Eno (Enolase) in Drosophila melanogaster

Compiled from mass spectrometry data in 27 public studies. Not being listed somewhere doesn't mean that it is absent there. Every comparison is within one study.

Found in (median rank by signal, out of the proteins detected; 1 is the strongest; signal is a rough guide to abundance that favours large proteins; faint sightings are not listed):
- embryo — no. 6 of 1600 (1 study)
- prepupa — no. 13 of 6900 (1 study)
- preblastoderm embryo extract — no. 11 of 2500 (1 study)
- larva — no. 20 of 5100 (2 studies, 19 to 22)
- whole body — no. 17 of 2500 (4 studies, 13 to 21)
- head — no. 33 of 4600 (4 studies, 17 to 40)
- flight muscle — no. 29 of 2200 (1 study)
- S2R+ cells — no. 57 of 4200 (1 study)
- S2 cells (Drosophila melanogaster with Cricket paralysis virus) — no. 39 of 1400 (1 study)
- S2 cells — no. 45 of 1400 (1 study)
- testis — no. 120 of 5700 (1 study)
- midgut — no. 96 of 1400 (3 studies, 48 to 320)
- female reproductive tract — no. 210 of 1700 (1 study)
- male accessory gland — no. 320 of 1500 (1 study)
- trachea — no. 270 of 700 (1 study)

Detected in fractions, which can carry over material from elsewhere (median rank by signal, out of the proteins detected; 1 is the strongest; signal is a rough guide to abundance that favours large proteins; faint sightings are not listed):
- brain, mitochondria — no. 13 of 2000 (1 study)
- L2-4 cells, cytoplasm — no. 84 of 3300 (1 study)
- L2-4 cells, membranes — no. 130 of 3900 (1 study)
- embryo, nuclear matrix — no. 89 of 1300 (1 study)
- L2-4 cells, soluble nuclear extract — no. 180 of 3800 (1 study)
- L2-4 cells, chromatin — no. 190 of 3400 (1 study)
- Kc167 cells, nucleus — no. 810 of 3600 (1 study)

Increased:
- P. entomophila infection (16 h) vs uninfected [dissected guts of adult female Drosophila melanogaster]: 2.1× (n=5)

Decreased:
- POLγ exonuclease-deficient mtDNA mutator vs tamas wild-type control [fat body of third instar Drosophila melanogaster larvae]: 1.6× (n=4)
- salm knockdown vs wild type [indirect flight muscles of adult Drosophila melanogaster]: 2.4× (n=2)

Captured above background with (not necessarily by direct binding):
- Golgi Mgat2-TurboID vs cytosolic V5-TurboID labeling [NeutrAvidin pull-downs of biotinylated proteins from fat body of Drosophila melanogaster larvae 6 h after wing imaginal disc ablation]: 4.5× (n=3)
- ER BirA*G3-ER vs cytosolic V5-TurboID labeling [NeutrAvidin pull-downs of biotinylated proteins from fat body of Drosophila melanogaster larvae 6 h after wing imaginal disc ablation]: 6× (n=3)
- ER BirA*G3-ER vs cytosolic V5-TurboID labeling [NeutrAvidin pull-downs of biotinylated proteins from fat body of Drosophila melanogaster larvae 0 h after wing imaginal disc ablation]: 3.8× (n=3)
- dSTING-MiniTurbo pull-down vs EGFP control [streptavidin pull-downs of biotinylated proteins from Drosophila S2 cells]: 2.2× (n=6)

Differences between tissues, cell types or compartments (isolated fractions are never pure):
- jump muscle vs flight muscle [Drosophila melanogaster]: 6.4× lower (n=2)